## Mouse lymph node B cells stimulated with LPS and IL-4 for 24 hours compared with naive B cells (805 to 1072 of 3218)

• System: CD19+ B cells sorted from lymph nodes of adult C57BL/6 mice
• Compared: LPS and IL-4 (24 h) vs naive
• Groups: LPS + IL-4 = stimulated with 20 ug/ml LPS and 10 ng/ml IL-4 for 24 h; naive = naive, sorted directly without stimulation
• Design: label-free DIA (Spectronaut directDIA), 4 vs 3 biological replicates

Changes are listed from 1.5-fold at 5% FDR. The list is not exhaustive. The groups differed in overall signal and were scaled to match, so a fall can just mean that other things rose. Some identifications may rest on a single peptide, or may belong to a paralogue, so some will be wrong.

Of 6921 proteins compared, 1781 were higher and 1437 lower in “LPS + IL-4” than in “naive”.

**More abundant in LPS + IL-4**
Gene name	Fold change	Same direction in
Naa38	3.7x	4/4
Rpl7	3.7x	4/4
Mrfap1	3.7x	4/4
Romo1	3.7x	4/4
Far1	3.7x	4/4
Ankrd46	3.7x	4/4
Tor1aip2	3.7x	4/4
Zhx1	3.7x	4/4
Mpp7	3.7x	4/4
Trim30a	3.7x	4/4
Sqstm1	3.7x	4/4
Ubap2	3.7x	4/4
Slc38a10	3.7x	4/4
Rps14	3.7x	4/4
Kdelr2	3.7x	4/4
Ddx51	3.7x	4/4
Decr2	3.7x	4/4
Ttc32	3.6x	4/4
Dph5	3.6x	4/4
Pex13	3.6x	4/4
Cers5	3.6x	4/4
Wdhd1	3.6x	4/4
Aasdhppt	3.6x	4/4
Snx29	3.6x	4/4
Lig1	3.6x	4/4
Dock6	3.6x	4/4
Polr1a	3.6x	4/4
Larp1	3.6x	4/4
Aamp	3.6x	4/4
Tarbp2	3.6x	4/4
Sepsecs	3.6x	4/4
Naca	3.6x	4/4
Isg20	3.5x	4/4
Mdn1	3.5x	4/4
Itgb1bp1	3.5x	4/4
Rlim	3.5x	4/4
Macroh2a2	3.5x	4/4
Acot7	3.5x	4/4
Lyar	3.5x	4/4
Ctps1	3.5x	4/4
Selenok	3.5x	4/4
Zc3h7a	3.5x	4/4
Eef1g	3.5x	4/4
Smim12	3.5x	3/3
Mcm4	3.5x	4/4
Ybx1	3.5x	4/4
Gemin4	3.4x	4/4
Coq8b	3.4x	4/4
Panx1	3.4x	4/4
Slc1a5	3.4x	4/4
Rabepk	3.4x	4/4
Fmnl3	3.4x	4/4
Tmem128	3.4x	4/4
Nob1	3.4x	4/4
Mier3	3.4x	4/4
Fbxl6	3.4x	4/4
Rps6	3.4x	4/4
Cox16	3.4x	4/4
Nsdhl	3.4x	4/4
Rps2	3.4x	4/4
Tmem97	3.4x	4/4
Mipep	3.4x	4/4
Hspa13	3.4x	4/4
Gspt2	3.4x	4/4
Ilrun	3.3x	4/4
H2-T23	3.3x	4/4
Riok3	3.3x	4/4
Gemin6	3.3x	4/4
Nufip2	3.3x	4/4
Pcna	3.3x	4/4
Bzw2	3.3x	4/4
Bicd2	3.3x	4/4
Eef2kmt	3.3x	4/4
Mov10	3.3x	4/4
Herc1	3.3x	4/4
Cdc34	3.3x	4/4
Rpl27	3.3x	4/4
Alkbh6	3.3x	4/4
Slc38a1	3.3x	4/4
Nmd3	3.3x	4/4
Dgcr8	3.3x	4/4
Clic4	3.3x	4/4
Fau	3.3x	4/4
Nolc1	3.3x	4/4
Rps9	3.3x	4/4
Impdh1	3.3x	4/4
Gsto1	3.3x	4/4
H2-Ab1	3.3x	4/4
Scd2	3.3x	4/4
Rpl36	3.2x	4/4
Nol11	3.2x	4/4
Map1lc3b	3.2x	4/4
Gm12250	3.2x	4/4
Hdlbp	3.2x	4/4
Gnl3	3.2x	4/4
Rpf2	3.2x	4/4
Srpk1	3.2x	4/4
Elp5	3.2x	4/4
Cln5	3.2x	4/4
Rpl15	3.2x	4/4
Pdp2	3.2x	4/4
Noc2l	3.2x	4/4
Syngr2	3.2x	4/4
Tmed3	3.2x	4/4
Secisbp2	3.2x	4/4
Jmjd6	3.2x	4/4
Polr1g	3.2x	4/4
Aars1	3.2x	4/4
Txnrd3	3.2x	4/4
Nop53	3.2x	4/4
Pyroxd1	3.2x	4/4
Dnajc21	3.2x	4/4
Ube2l6	3.2x	4/4
Pecr	3.2x	4/4
Entpd6	3.2x	4/4
Prepl	3.2x	4/4
Tasor2	3.2x	4/4
Uqcc1	3.1x	4/4
Amfr	3.1x	4/4
Zfp36l1	3.1x	4/4
Rnf213	3.1x	4/4
Zdhhc21	3.1x	4/4
Utp25	3.1x	4/4
Usp22	3.1x	4/4
Ddhd2	3.1x	4/4
Lonp2	3.1x	4/4
Ercc6	3.1x	4/4
Fcer2	3.1x	4/4
Specc1l	3.1x	4/4
Polrmt	3.1x	4/4
Fbxo11	3.1x	4/4
Ddx27	3.1x	4/4
Prickle2	3.1x	4/4
Ero1b	3.1x	4/4

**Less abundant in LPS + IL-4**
Gene	Fold change	Same direction in
Mettl14	2.7x	4/4
Gstm1	2.7x	4/4
Entpd5	2.7x	4/4
Col1a1	2.7x	4/4
Sidt1	2.7x	4/4
Rps6ka4	2.7x	4/4
Dgke	2.7x	4/4
Tbc1d31	2.7x	4/4
Heca	2.7x	4/4
Poc1b	2.7x	4/4
Rnf169	2.7x	4/4
Hadh	2.6x	4/4
Klf13	2.6x	4/4
Ccdc127	2.6x	4/4
Prcp	2.6x	4/4
Mgst1	2.6x	2/2
Cep95	2.6x	4/4
Crocc	2.6x	4/4
Cep57	2.6x	4/4
Fth1	2.6x	4/4
Pold4	2.6x	4/4
Lgals1	2.6x	4/4
Hnrnph2	2.6x	4/4
Npc1	2.6x	4/4
Cyb5d2	2.6x	3/3
Fcho2	2.6x	3/3
Cd200	2.6x	4/4
Ganc	2.6x	4/4
Zfp184	2.6x	4/4
H1-2	2.6x	4/4
Pcmtd1	2.6x	4/4
Gsn	2.6x	4/4
Bcl2	2.6x	4/4
Grap2	2.6x	4/4
Rdh12	2.6x	4/4
Cyp4f3	2.6x	4/4
Nudt16	2.6x	4/4
Serpinb1a	2.6x	4/4
Ppp6r2	2.6x	4/4
Pot1	2.6x	4/4
Ap1s2	2.6x	4/4
Commd9	2.6x	4/4
Trmt11	2.6x	4/4
Cenpa	2.6x	4/4
Rpa3	2.6x	4/4
Hacl1	2.6x	4/4
Slc25a24	2.6x	4/4
Prdx5	2.6x	4/4
Pgap1	2.6x	4/4
Uchl3	2.6x	4/4
Tk2	2.6x	4/4
Myl6b	2.6x	3/3
Vma21	2.6x	2/2
Znf787	2.5x	4/4
Kctd12	2.5x	4/4
Tma7	2.5x	4/4
Cbx1	2.5x	4/4
Dffb	2.5x	4/4
H2bc21	2.5x	2/2
Ublcp1	2.5x	4/4
Arhgap9	2.5x	4/4
Hint2	2.5x	4/4
Foxo1	2.5x	4/4
Ddah2	2.5x	4/4
Brd9	2.5x	4/4
Cd55	2.5x	4/4
Stard10	2.5x	4/4
Acyp1	2.5x	4/4
Flywch1	2.5x	4/4
Scimp	2.5x	4/4
Thbs4	2.5x	4/4
Aldh2	2.5x	4/4
Cd38	2.5x	4/4
Eif4e3	2.5x	4/4
Elof1	2.5x	4/4
Dynlt3	2.5x	4/4
Lmnb2	2.5x	4/4
H3c1	2.5x	4/4
C3	2.5x	4/4
Q9CRW3	2.5x	4/4
Syk	2.5x	4/4
Hmg20a	2.5x	4/4
Ssh1	2.5x	4/4
Sh3bgrl3	2.5x	4/4
Mbd4	2.4x	4/4
Rdh14	2.4x	4/4
Lypla2	2.4x	4/4
Nfyc	2.4x	4/4
Serpinc1	2.4x	4/4
Calm1/Calm2/Calm3	2.4x	4/4
Ddi1	2.4x	4/4
Apaf1	2.4x	4/4
Fmo5	2.4x	4/4
Hs1bp3	2.4x	4/4
Hmga1	2.4x	4/4
Gpx1	2.4x	4/4
Igf2	2.4x	4/4
Aldh3b1	2.4x	4/4
Crtc3	2.4x	4/4
Tlr1	2.4x	3/3
Gpd1l	2.4x	4/4
Foxo3	2.4x	4/4
Camk1d	2.4x	4/4
Cryzl2	2.4x	4/4
Meak7	2.4x	4/4
Mon1a	2.4x	4/4
Cbr1	2.4x	4/4
Snx25	2.4x	4/4
Aff1	2.4x	2/2
Suox	2.4x	4/4
Lsm7	2.4x	4/4
Q8K039	2.4x	4/4
Kmt2e	2.4x	4/4
Fbxo22	2.4x	4/4
Dbi	2.4x	4/4
Pigv	2.4x	3/3
Tubb1	2.4x	3/3
Itpr3	2.4x	4/4
Gimap7	2.4x	4/4
Dgka	2.4x	4/4
Il16	2.4x	4/4
Blvrb	2.4x	4/4
Zbtb2	2.4x	4/4
Hp1bp3	2.4x	4/4
Isoc2a	2.4x	4/4
Add3	2.3x	4/4
Ephx1	2.3x	4/4
Stard3	2.3x	4/4
Ptprcap	2.3x	4/4
Abi3	2.3x	4/4
Spin1	2.3x	4/4
Flot2	2.3x	4/4
Zyx	2.3x	4/4
Gstk1	2.3x	4/4